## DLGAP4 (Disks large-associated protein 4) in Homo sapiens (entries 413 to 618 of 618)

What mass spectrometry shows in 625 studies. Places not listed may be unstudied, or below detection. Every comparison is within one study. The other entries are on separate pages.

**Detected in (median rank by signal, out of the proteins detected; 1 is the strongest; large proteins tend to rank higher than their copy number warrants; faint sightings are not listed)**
  CD8+ CAR-T cells — no. 4400 of 6400 (1 study)
  leukemic stem/progenitor cells — no. 4800 of 7800 (1 study)
  gastric cancer cell lines — no. 4800 of 7500 (1 study)
  HaCaT cells — no. 5000 of 8400 (3 studies, 3300 to 5100)
  kidney — no. 4400 of 6400 (1 study)
  osteoblasts — no. 4600 of 7100 (1 study)
  proximal tubular epithelial cells — no. 4400 of 6400 (1 study)
  BE(2)-C cells — no. 4800 of 7400 (1 study)
  A2780 cells — no. 4800 of 7300 (1 study)
  QBI-293 cells — no. 4700 of 7000 (1 study)
  Huh7 cells (Homo sapiens with Severe acute respiratory syndrome coronavirus 2) — no. 5200 of 7600 (1 study)
  cultured cancer cells — no. 5400 of 8300 (1 study)
  LP-1 cells — no. 5400 of 8100 (1 study)
  mobilized peripheral blood CD34+ cells — no. 5400 of 8300 (1 study)
  PSN1 cells — no. 5800 of 8900 (1 study)
  HEK293 cells — no. 6000 of 9200 (3 studies, 4900 to 6800)

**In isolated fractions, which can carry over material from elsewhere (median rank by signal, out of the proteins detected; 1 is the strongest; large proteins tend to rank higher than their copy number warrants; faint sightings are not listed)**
  angular gyrus, sarkosyl-insoluble fraction — no. 710 of 7500 (1 study)
  hippocampus, lysis buffer extract — no. 610 of 4300 (1 study)
  fibroblasts, cytosol — no. 1300 of 6100 (1 study)
  fibroblasts, cytosol (Homo sapiens with Murine respirovirus) — no. 1400 of 5900 (1 study)
  hippocampus, RIPA buffer extract — no. 1200 of 4200 (1 study)
  A549 cells, late endosomes (Homo sapiens with Influenza A virus) — no. 1800 of 7200 (1 study)
  A549 cells, early endosomes (Homo sapiens with Influenza A virus) — no. 1900 of 7400 (1 study)

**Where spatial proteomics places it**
  cytosol (UniProt gives membrane) — U2OS cells, HFFF2 cells, iNeurons, iPSC-CMs, CFBE41o- cells, A549 cells
  cytosol, including cytoskeleton (UniProt gives membrane) — HCC827 cells, MCF7 cells

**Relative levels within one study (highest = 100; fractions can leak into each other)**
  SK-BR-3 cells 100, HCC1569 cells 82, BT-549 cells 67, LCC2 cells 59, down to HCC1954 cells 37
  HCC1419 cells 100, MDA-MB-157 cells 96, T47D cells 90, HCC1143 cells 78, down to CAL-51 cells 42
  HT-29 cells 100, induced pluripotent stem cells 75, RKO cells 37
  TALL-104 cells 100, BE-13 cells 90, COG-LL-355h cells 86, PEER cells 75, down to COG-LL-319h cells 24
  TT cells 100, COR-L24 cells 93, SU.86.86 cells 26, KYSE-270 cells 11
  CAL-33 cells 100, SK-N-AS cells 65, Jurkat cells 32, HEK293T cells 18
  U2OS cells 100, RPE1 cells 87, HCT116 cells 48, HEK293T cells 27
  NCI-H1975 cells 100, SK-MEL-147 cells 90, MCF7 cells 80, BLM cells 74, down to K562 cells 24
  HLF cells 100, Huh7 cells 84, HepG2 cells 83, Hep3B cells 82, down to PH5CM-LTb1 cells 28
  KURAMOCHI cells 100, NIH:OVCAR-3 cells 62, JHOC-5 cells 57, SK-OV-3 cells 49, down to OVSAHO cells 42
  fractions of neural stem cells: cytosol 100, whole 100, nucleus 26
  MOLM-16 cells 100, K562 cells 59, NOMO-1 cells 39
  fractions of MDA-MB-231 cells: small extracellular vesicles 100, blebbisomes 60, motile vesicles 29, large extracellular vesicles 21

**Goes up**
  doxycycline-induced EWSR1-FLI1 knockdown vs untreated [human A673 Ewing sarcoma cells with doxycycline-inducible EWSR1-FLI1 shRNA]: 1.6-fold (n=3)
  BT-549 triple-negative breast cancer cells vs non-tumorigenic MCF-10A cells [human BT-549 breast cancer cells vs human MCF-10A breast epithelial cells]: 9.3-fold (n=9)
  SARS-CoV-2 infection (24 h) vs mock [human Calu-3 cells]: 1.3-fold (n=3)
  tazemetostat vs DMSO, wild-type HIV-1 infection [human CD4+ T cells infected in vitro with wild-type HIV-1]: 1.6-fold (n=6)
  day 25 vs day 0 of differentiation [human cerebral organoids derived from stem cells]: 1.6-fold (n=4)
  day 43 vs day 0 of differentiation [human cerebral organoids derived from stem cells]: 2.4-fold (n=4)
  day 70 vs day 0 of differentiation [human cerebral organoids derived from stem cells]: 3.6-fold (n=4)
  day 120 vs day 0 of differentiation [human cerebral organoids derived from stem cells]: 3.1-fold (n=4)
  cortical organoids (IDMA medium) vs undifferentiated iPSCs [10-week cortical organoids differentiated from human induced pluripotent stem cells vs human induced pluripotent stem cells (UCLiOO017-A-1 line)]: 4.1-fold (n=3)
  cortical organoids (BrainPhys medium) vs undifferentiated iPSCs [10-week cortical organoids differentiated from human induced pluripotent stem cells vs human induced pluripotent stem cells (UCLiOO017-A-1 line)]: 4.3-fold (n=3)
  14 days of differentiation (PBS) vs undifferentiated [human neural stem cells differentiated in culture for 14 days vs human neural stem cells in culture]: 2-fold (n=3)
  embryoid bodies vs iPSCs [embryoid bodies differentiated from human hi12 iPSCs vs human hi12 induced pluripotent stem cells]: 1.4-fold (n=3)
  embryoid body differentiation vs undifferentiated stem cells [embryoid bodies differentiated from human H9 embryonic stem cells vs human H9 embryonic stem cells]: 1.3-fold (n=3)
  embryoid body differentiation vs undifferentiated stem cells [embryoid bodies differentiated from human HS980 embryonic stem cells vs human HS980 embryonic stem cells]: 1.6-fold (n=3)
  doxycycline-induced EWSR1-FLI1 knockdown vs untreated [human EW-7 Ewing sarcoma cells with doxycycline-inducible EWSR1-FLI1 shRNA]: 1.6-fold (n=3)
  CSC-enriched spheroids in serum-free 3D culture vs adherent parental cells in serum-containing medium [human HCT116 colorectal cancer cells]: 2.7-fold (n=3)
  KRAS G12D vs wild-type KRAS expression [human HEK293 Flp-In T-REx cells with tetracycline-induced KRAS-APEX2 fusion]: 1.6-fold (n=3)
  KRAS G13D vs wild-type KRAS expression [human HEK293 Flp-In T-REx cells with tetracycline-induced KRAS-APEX2 fusion]: 2-fold (n=3)
  ATP5F1B knockout vs wild type [human HEK293 cells]: 1.8-fold (n=3)
  chronic heat stress 39 °C for 4 days vs 37 °C, wild type [human HEK293T cells]: 1.6-fold (n=3)
  chronic heat stress 39 °C for 4 days vs 37 °C, Hsp90α knockout [human HEK293T cells]: 2-fold (n=3)
  chronic heat stress 39 °C for 4 days vs 37 °C, Hsp90β knockout [human HEK293T cells]: 1.9-fold (n=3)
  14 days on 3D PDMS scaffolds vs day 0 [CD34-positive hematopoietic stem cells from mobilized peripheral blood of healthy donors, expanded in vitro]: 1.9-fold (n=4)
  elesclomol with CuCl2 vs vehicle (DMSO) [human HT-1080 fibrosarcoma cells]: 1.5-fold (n=3)
  induced hepatocytes vs iPSCs, both control [induced hepatocytes differentiated from human iPSCs in culture vs human induced pluripotent stem cells]: 1.9-fold (n=5)
  day 6 vs day 0 of neuronal differentiation [H9 human embryonic stem cells differentiating into induced neurons by NGN2 induction]: 1.6-fold (n=2)
  day 8 vs day 0 of neuronal differentiation [H9 human embryonic stem cells differentiating into induced neurons by NGN2 induction]: 1.8-fold (n=2)
  day 10 vs day 0 of neuronal differentiation [H9 human embryonic stem cells differentiating into induced neurons by NGN2 induction]: 2.2-fold (n=2)
  day 12 vs day 0 of neuronal differentiation [H9 human embryonic stem cells differentiating into induced neurons by NGN2 induction]: 2.2-fold (n=2)
  9 days of differentiation vs undifferentiated iPSCs [human iPSC-derived NGN2-induced glial-free excitatory neurons (igNeurons) differentiated from iPSCs]: 4.8-fold (n=3)
  day 40 neurons vs undifferentiated iPSCs [human iPSC-derived NGN2-induced glial-free excitatory neurons (igNeurons) differentiated from iPSCs]: 4.3-fold (n=3)
  day 7 of neuronal induction vs undifferentiated iPSCs [human iPSC-derived cells carrying doxycycline-inducible NGN2, cultured feeder-free]: 3.4-fold (n=3)
  day 14 of neuronal induction vs undifferentiated iPSCs [human iPSC-derived cells carrying doxycycline-inducible NGN2, cultured feeder-free]: 3.2-fold (n=3)
  iPSC 201B7 vs parental dermal fibroblasts [human induced pluripotent stem cells 201B7 vs human dermal fibroblasts HDF1388 in culture]: quantified only in iPSC (n=3)
  iPSC-derived endothelial cells (day 21) vs undifferentiated iPSCs [human iPSC-derived endothelial cells vs human induced pluripotent stem cells]: 2.6-fold (n=3)
  day 17 of differentiation vs day 0 [human induced pluripotent stem cells differentiated into keratinocytes in culture]: 1.7-fold (n=5)
  day 7 of neuronal differentiation vs undifferentiated iPSCs [human KOLF2.1J iPSCs differentiated into neurons in culture]: 3.3-fold (n=5)
  day 10 of neuronal differentiation vs undifferentiated iPSCs [human KOLF2.1J iPSCs differentiated into neurons in culture]: 4-fold (n=5)
  day 14 of neuronal differentiation vs undifferentiated iPSCs [human KOLF2.1J iPSCs differentiated into neurons in culture]: 4.3-fold (n=5)
  day 21 of neuronal differentiation vs undifferentiated iPSCs [human KOLF2.1J iPSCs differentiated into neurons in culture]: 4.7-fold (n=5)
  day 28 of neuronal differentiation vs undifferentiated iPSCs [human KOLF2.1J iPSCs differentiated into neurons in culture]: 4.1-fold (n=5)
  day 1 vs day 0 of doxycycline-induced NGN3 differentiation [human NGN3-inducible iPSC-derived neurons (NGN3m line) differentiated in culture]: 1.6-fold (n=3)
  day 5 vs day 0 of doxycycline-induced NGN3 differentiation [human NGN3-inducible iPSC-derived neurons (NGN3m line) differentiated in culture]: 1.6-fold (n=3)
  CTL019 CAR-T cells (3 days) vs no CAR-T cells, non-targeting control [human JeKo-1 mantle cell lymphoma cells with CRISPR activation]: 1.6-fold (n=3)
  erdafitinib-resistant vs parental [human JMSU1 bladder cancer cells]: 1.6-fold (n=3)
  pitavastatin (24 h) vs DMSO, in BRAF-inhibitor resistant cells [human K029A melanoma cells]: 1.3-fold (n=3)
  chronic BRAF-inhibitor resistant vs parental, both DMSO-treated [human K029A melanoma cells]: 2.1-fold (n=3)
  pitavastatin (24 h) vs DMSO, in LacZ-expressing cells [chronically BRAF-inhibitor adapted human K029A melanoma cells]: 1.3-fold (n=3)
  MYLIP knockdown vs non-targeting control [lysosomes isolated by Lyso-IP from human K562 CRISPRi cells (total lysosomal extract)]: 1.7-fold (n=3)
  10 nM R1881 vs ethanol vehicle [human LNCaP cells grown in charcoal-stripped serum medium]: 1.8-fold (n=3)
  day 15 of differentiation vs day 0, wild type [human LUHMES cells differentiated towards neurons in culture]: 3.8-fold (n=3)
  TGF-β1 (10 days) vs untreated [human MCF10A cells]: 1.7-fold (n=2)
  FGF2 (24 h) vs control [human MCF-7 breast cancer cells]: 1.8-fold (n=3)
  FGF4 (24 h) vs control [human MCF-7 breast cancer cells]: 1.5-fold (n=3)
  palbociclib (7 days) vs DMSO, in serum-containing medium [human MDA-MB-231 breast cancer cells]: 1.6-fold (n=2)
  palbociclib (7 days) vs DMSO, serum-free medium for the last 24 h [human MDA-MB-231 breast cancer cells]: 1.5-fold (n=3)
  palbociclib (7 days) vs DMSO [serum-free culture medium of human MDA-MB-231 breast cancer cells]: 2.1-fold (n=3)
  MDA-MB-231 triple-negative breast cancer cells vs non-tumorigenic MCF-10A cells [human MDA-MB-231 breast cancer cells vs human MCF-10A breast epithelial cells]: 5.1-fold (n=9)
  doxycycline-induced EWSR1-FLI1 knockdown vs untreated [human MHH-ES-1 Ewing sarcoma cells with doxycycline-inducible EWSR1-FLI1 shRNA]: 2-fold (n=3)
  M1 polarization (LPS + IFN-gamma) vs M2 polarization (IL-4 + IL-13) [in vitro polarized macrophages derived from blood monocytes of healthy donors]: 2.2-fold (n=3)
  differentiation time point 10 vs time point 1 [human iPSC-derived patterned motor neurons]: 2.9-fold (n=2)
  day 21 neural stem cells vs day 0 iPSCs [3D neural stem cell spheroids derived from human SBAD2 iPSCs by neural induction vs human SBAD2 induced pluripotent stem cells]: quantified only in D21 control (n=5)
  BCL2 inhibitor (72 h) vs DMSO [human high-grade serous ovarian cancer cells]: 1.9-fold (n=3)
  day 3 vs day 0 of neuronal induction, 2D culture [human ReNcell neural stem cells differentiated into neurons]: 1.6-fold (n=2)
  day 8 vs day 0 of neuronal induction, 2D culture [human ReNcell neural stem cells differentiated into neurons]: 1.5-fold (n=2)
  day 18 vs day 0 of neuronal induction, 2D culture [human ReNcell neural stem cells differentiated into neurons]: 1.4-fold (n=2)
  10 µM TCBPA vs DMSO (8 days) [in vitro differentiated human SGBS adipocytes]: 1.5-fold (n=4)
  differentiated vs undifferentiated, wild type [human SH-SY5Y neuroblastoma cells]: 3-fold (n=3)
  8 days vs 0 min of differentiation [human pluripotent stem cells differentiating into cerebral organoids]: 1.4-fold (n=4)
  EZH2 inhibitor vs DMSO [human SU-DHL-6 diffuse large B cell lymphoma cells]: 1.5-fold (n=4)
  hypoxia vs normoxia, both at pH 6.4 [human SW1222 colorectal cancer cells]: 1.6-fold (n=3)
  acidic pH 6.4 vs pH 7.4, both in hypoxia [human SW1222 colorectal cancer cells]: 1.9-fold (n=3)
  PMA-differentiated M0 macrophages vs undifferentiated THP-1 monocytes [PMA-differentiated human THP-1 macrophages vs human THP-1 cells]: 2-fold (n=3)
  chloroquine vs untreated [small extracellular vesicles from human triple-negative breast cancer cells]: 1.5-fold (n=3)
  prostratin vs untreated [human U1 promonocytic cells latently infected with HIV-1]: 1.4-fold (n=3)
  temozolomide for 6 days vs untreated [human U251 glioblastoma cells under continuous temozolomide treatment]: 1.5-fold (n=5)
  temozolomide for 10 days vs untreated [human U251 glioblastoma cells under continuous temozolomide treatment]: 1.6-fold (n=5)
  fibroid vs myometrium [uterine fibroid tissue from women undergoing surgery vs uterine myometrium tissue from women undergoing surgery for uterine fibroids]: 1.3-fold (n=39)

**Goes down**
  22Rv1 prostate cancer cells vs benign RWPE-1 cells, both in MEM [human 22Rv1 prostate cancer cells vs human RWPE-1 benign prostate epithelial cells]: 2.2-fold (n=3)
  EBV infection (2 days) vs uninfected [primary B cells isolated from human peripheral blood and cultured]: 1.4-fold (n=3)
  EBV infection (4 days) vs uninfected [primary B cells isolated from human peripheral blood and cultured]: 2.4-fold (n=3)
  EBV infection (7 days) vs uninfected [primary B cells isolated from human peripheral blood and cultured]: 2.1-fold (n=3)
  EBV infection (14 days) vs uninfected [primary B cells isolated from human peripheral blood and cultured]: 1.9-fold (n=3)
  EBV infection (28 days) vs uninfected [primary B cells isolated from human peripheral blood and cultured]: 1.9-fold (n=3)
  Plasmax vs EMEM culture medium [human CRL-1620 brain cancer cells]: quantified only in EMEM (n=3)
  60 days of differentiation vs undifferentiated stem cells [human neocortex-derived neuroepithelial stem cell cultures]: 4.1-fold (n=3)
  NDUFB10 knockout vs wild type [human HEK293T cells]: 1.6-fold (n=3)
  MVA infection (12 h) vs mock-infected [human HFFF-TERT telomerase-immortalised foreskin fibroblasts]: 1.3-fold (n=2)
  MVA infection (18 h) vs mock-infected [human HFFF-TERT telomerase-immortalised foreskin fibroblasts]: 1.3-fold (n=2)
  MVA infection with cytosine arabinoside (18 h) vs mock-infected [human HFFF-TERT telomerase-immortalised foreskin fibroblasts]: 1.3-fold (n=2)
  narciclasine (24 h) vs DMSO [human HMC3 microglial cells]: 2-fold (n=3)
  Torin2 (24 h) vs DMSO [human HMC3 microglial cells]: 2.3-fold (n=3)
  MERS-CoV infection (24 h) vs mock [human Huh7 hepatoma cells]: 1.4-fold (n=3)
  aneurysm tissue without thrombus vs control aorta [infrarenal abdominal aorta tissue from human adults]: 1.9-fold (n=5)
  day 60 vs day 5 of maturation, cTnC D65A mutant [human iPSC-derived cardiomyocytes]: 7.3-fold (n=3)
  day 7 of differentiation vs day 0 iPSCs [human Ff-I01 iPSCs differentiated into hepatocyte-like cells in 2D culture]: 1.5-fold (n=3)
  day 17 of differentiation vs day 0 iPSCs [human Ff-I01 iPSCs differentiated into hepatocyte-like cells in 2D culture]: 1.8-fold (n=2)
  activation for 6 h vs unstimulated [human Jurkat T cells]: 1.6-fold (n=3)
  pitavastatin plus GGPP vs pitavastatin alone, in BRAF-inhibitor resistant cells [human K029A melanoma cells]: 1.4-fold (n=3)
  MALAT1 knockdown vs negative control [human LM3 hepatocellular carcinoma cells]: quantified only in control (n=3)
  LNCaP prostate cancer cells vs benign RWPE-1 cells, both in MEM [human LNCaP prostate cancer cells vs human RWPE-1 benign prostate epithelial cells]: 3.1-fold (n=3)
  co-culture with neural progenitor cells vs spheroids alone [human MCF-7 breast cancer cells FACS-sorted from 3D spheroids]: 1.5-fold (n=4)
  STARD7 shRNA knockdown vs control shRNA [human MCF7 breast cancer cells]: 1.7-fold (n=3)
  actinomycin D (18 h) vs untreated [human MDA-MB-231 breast cancer cells]: 1.7-fold (n=5)
  ALKAL2 with lorlatinib vs ALKAL2 alone, 24 h [human NB1 neuroblastoma cells]: 1.6-fold (n=2)
  day 59 duct-like organoids vs day 13 pancreatic progenitors [pancreatic cells differentiated in vitro from human embryonic stem cell line HUES8]: 1.4-fold (n=3)
  500 nM brequinar (7 days) vs DMSO [human PaTu-8902 pancreatic cancer cells]: 1.4-fold (n=3)
  5 uM brequinar (7 days) vs DMSO [human PaTu-8902 pancreatic cancer cells]: 1.3-fold (n=3)
  Semliki Forest virus infection vs mock [human THP-1 cells]: 1.6-fold (n=4)
  MVA infection (12 h) vs mock-infected (12 h) [PMA-differentiated human THP-1 macrophages]: 1.3-fold (n=2)
  MVA infection with cytosine arabinoside (12 h) vs mock-infected (12 h) [PMA-differentiated human THP-1 macrophages]: 1.3-fold (n=2)
  CPSF6 knockdown vs non-silencing control, both at 39 °C [human U-2 OS osteosarcoma cells]: 1.6-fold (n=4)
  reconditioning with whole blood vs decellularized [tissue-engineered human veins]: 1.6-fold (n=15)
  etoposide-resistant WERI-ETOR vs parental WERI-RB1 [human WERI-RB1 retinoblastoma cells]: 1.7-fold (n=5)

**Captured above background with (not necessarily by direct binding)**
  Kir2.1 wild-type BioID vs transmembrane control BioID [BirA*-FLAG bait BioID streptavidin pull-downs from human Flp-In T-REx 293 cells]: quantified only in Kir2.1 WT (n=3)
  EGFP-MAST1 truncation mast116 pull-down vs EGFP alone [GFP-Trap pull-downs from human HEK293 cells overexpressing EGFP-tagged constructs]: quantified only in MAST1 trunc 116 (n=3)
  EGFP-MAST1 truncation mast168 pull-down vs EGFP alone [GFP-Trap pull-downs from human HEK293 cells overexpressing EGFP-tagged constructs]: quantified only in MAST1 trunc 168 (n=3)
  wild-type ZFP36L1-APEX2 pull-down vs GFP-APEX2 control [streptavidin pull-downs of APEX2-labelled proteins from human HEK293T cells expressing APEX2 fusion constructs]: 2.7-fold (n=3)

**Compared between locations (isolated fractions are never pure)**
  heparin cation exchange peak vs protein extract [guanidine-HCl extracts of thoracic aortic aneurysm tissue from patients]: 8.9-fold higher (n=4)
  nucleus vs cytosol, resting cells [Homo sapiens CD4+ T cells]: 6-fold lower (n=3)
  membrane/organelle fraction vs cytosol, resting cells [Homo sapiens CD4+ T cells]: 3.7-fold lower (n=3)
  foreskin fibroblasts vs H9 embryonic stem cells [Homo sapiens]: 1.4-fold higher (n=3)
  foreskin fibroblasts vs HS980 embryonic stem cells [Homo sapiens]: 1.4-fold higher (n=3)
  HUVECs vs iPSCs [Homo sapiens]: 2-fold higher (n=3)
  neurites vs somata, wild-type ZNF804A [Homo sapiens iPSC-derived cortical neurons]: 2-fold higher (n=5)
  MoVes vs small EVs [extracellular vesicles from human MDA-MB-231 breast cancer cells]: 3-fold lower (n=3)
  nucleus vs whole cell input [human neural stem cells]: 3.1-fold lower (n=4)
  nucleus vs cytosol [human neural stem cells]: 3.7-fold lower (n=4)
  hSYN1::dTomato+ neurons vs SOX2::EGFP+ progenitors at day 40 [Homo sapiens]: 1.3-fold higher (n=3)
  hSYN1::dTomato+ neurons vs SOX2::EGFP+ progenitors at day 60 [Homo sapiens]: 1.6-fold higher (n=3)
  hSYN1::dTomato+ neurons vs SOX2::EGFP+ progenitors at day 90 [Homo sapiens]: 1.5-fold higher (n=3)
  hSYN1::dTomato+ neurons vs SOX2::EGFP+ progenitors at day 120 [Homo sapiens]: 1.5-fold higher (n=3)
  RKO cells vs iPSCs [Homo sapiens]: 2-fold lower (n=3)
  extracellular vesicles vs whole cell lysate [Homo sapiens trophectoderm stem cells]: 1.6-fold higher (n=6)

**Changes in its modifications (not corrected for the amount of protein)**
  S611 phosphorylation (Q9Y2H0): brigatinib (2.5 µM, 24 h) vs untreated [human OVCAR-8 ovarian cancer cells]: 1.7-fold lower (n=3)
  S620 phosphorylation (Q9Y2H0): 10% serum (10 min) vs untreated [human cardiac myocytes (HCM) in culture]: 230-fold higher (n=4)
  S620 phosphorylation (Q9Y2H0): 10% serum (10 min) vs untreated [human ML-1 cells]: 51-fold higher (n=4)
  S620 phosphorylation (Q9Y2H0): DYRK1B-SFB overexpression (doxycycline, 36 h) vs DYRK1B control line [human RPE1 epithelial cells]: 1.6-fold lower (n=2)
  S620 phosphorylation (Q9Y2H0): 2 µM rosiglitazone vs solvent control [differentiated human SGBS adipocytes at day 12]: quantified only in solvent (n=4)
  S665 phosphorylation (Q9Y2H0): 10% serum (10 min) vs untreated [human cardiac myocytes (HCM) in culture]: 3.1-fold lower (n=4)
  S665 phosphorylation (Q9Y2H0): vvDD-IL2 vaccinia virus infection vs mock [human PANC-1 pancreatic carcinoma cells]: 1.5-fold lower (n=4)
  S665 phosphorylation (Q9Y2H0): LB-100 (4 µM, 12 h) vs untreated [human SW-480 colorectal adenocarcinoma cells]: 1.9-fold higher (n=4)
  S683 phosphorylation (Q9Y2H0): 30 min anti-IgM stimulation vs unstimulated, both with DMSO solvent [human BL-2 Burkitt lymphoma cells]: 1.6-fold higher (n=2)
  S683 phosphorylation (Q9Y2H0): vvDD-IL2 vaccinia virus infection vs mock [human PANC-1 pancreatic carcinoma cells]: 1.9-fold lower (n=4)
  S683 phosphorylation (Q9Y2H0): DYRK1B-SFB overexpression (doxycycline, 36 h) vs DYRK1B control line [human RPE1 epithelial cells]: 1.7-fold lower (n=2)
  S716 phosphorylation (Q9Y2H0): MRTX1257 (24 h) vs DMSO [human NCI-H358 lung cancer cells]: 1.3-fold higher (n=4)
  S744 phosphorylation (Q9Y2H0): 10% serum (10 min) vs untreated [human BT-474 cells]: 3.6-fold lower (n=4)
  S744 phosphorylation (Q9Y2H0): 10% serum (10 min) vs untreated [human DLD-1 cells]: 6.4-fold lower (n=4)
  S763 phosphorylation (Q9Y2H0): USP7 inhibitor (2 h) vs untreated [human retinal pigment epithelial cells]: 1.4-fold lower (n=3)
  S763 phosphorylation (Q9Y2H0): USP7 inhibitor (4 h) vs untreated [human retinal pigment epithelial cells]: 1.5-fold lower (n=2)
  S763 phosphorylation (Q9Y2H0): okadaic acid vs untreated [human retinal pigment epithelial cells]: 1.4-fold lower (n=3)
  S763 phosphorylation (Q9Y2H0): lipid-tethered Siglec-9 glycopolypeptide vs vehicle, both with LPS for 5 min [CMAS knockout THP-1 macrophages stimulated with LPS]: 2.3-fold higher (n=3)
  S775 phosphorylation (Q9Y2H0): 2 µM rosiglitazone vs solvent control [differentiated human SGBS adipocytes at day 12]: 2.2-fold lower (n=4)
  S968 phosphorylation (Q9Y2H0): CRP-XL (10 µg/ml, 5 min) vs resting [washed blood platelets from healthy adult volunteers]: 1.5-fold higher (n=5)
  S973 phosphorylation (Q9Y2H0): HBSS starvation (1 h) vs fed DMEM [human A549 cells]: 2.7-fold higher (n=6)
  S973 phosphorylation (Q9Y2H0): 30 min anti-IgM stimulation vs unstimulated, both with DMSO solvent [human BL-2 Burkitt lymphoma cells]: 1.6-fold lower (n=2)
  S973 phosphorylation (Q9Y2H0): cisplatin for 24 h vs untreated, V5-CT45 cells [human OVCAR5 ovarian cancer cells]: 2.5-fold lower (n=4)
  S977 phosphorylation (Q9Y2H0): 10% serum (10 min) vs untreated [human BT-474 cells]: 13-fold higher (n=4)
  T714 phosphorylation (Q9Y2H0): MRTX1257 (24 h) vs DMSO [human NCI-H358 lung cancer cells]: 1.6-fold lower (n=4)
  T714 phosphorylation (Q9Y2H0): copanlisib plus subasumstat (24 h) vs vehicle control (24 h) [human pancreatic ductal adenocarcinoma cells]: 1.7-fold lower (n=3)
  T915 phosphorylation (Q9Y2H0): MRTX1257 (24 h) vs DMSO [human NCI-H358 lung cancer cells]: 1.4-fold lower (n=4)
  T915 phosphorylation (Q9Y2H0): cardiac progenitor cell EVs (30 min) vs PBS [human HMEC-1 microvascular endothelial cells]: 1.7-fold lower (n=3)
  T915 phosphorylation (Q9Y2H0): activation for 6 h vs unstimulated [human Jurkat T cells]: 2.2-fold lower (n=3)
  T915 phosphorylation (Q9Y2H0): MRTX1257 (24 h) vs DMSO [human MIA PaCa-2 pancreatic cancer cells]: 1.5-fold lower (n=4)
  T915 phosphorylation (Q9Y2H0): DYRK1B-SFB overexpression (doxycycline, 36 h) vs DYRK1B control line [human RPE1 epithelial cells]: 1.6-fold lower (n=2)
  T915 phosphorylation (Q9Y2H0): DYRK1A(WT)-SFB overexpression vs parental [human RPE-1 retinal pigment epithelial cells]: 2.1-fold lower (n=4)
  T915 phosphorylation (Q9Y2H0): kinase-dead DYRK1A(K188R)-SFB vs wild-type DYRK1A-SFB overexpression [human RPE-1 retinal pigment epithelial cells]: 2.4-fold higher (n=4)
  T915 phosphorylation (Q9Y2H0): MRTX1257 (24 h) vs DMSO [human SW837 colorectal cancer cells]: 1.3-fold lower (n=4)